## Rhodotorula toruloides RHTO_02679 (Uncharacterized protein)

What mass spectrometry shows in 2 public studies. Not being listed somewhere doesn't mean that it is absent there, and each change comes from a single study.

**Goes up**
- xylose vs glucose as sole carbon source — Rhodotorula toruloides CBS 14 cells grown in batch bioreactor cultures under nitrogen limitation — quantified only in xylose (n=3)
- 120 h stationary phase vs 48 h exponential phase — Rhodotorula toruloides cells grown on xylose in batch bioreactors — 2.1× (n=3)
- 168 h late stationary phase vs 48 h exponential phase — Rhodotorula toruloides cells grown on xylose in batch bioreactors — 2.1× (n=3)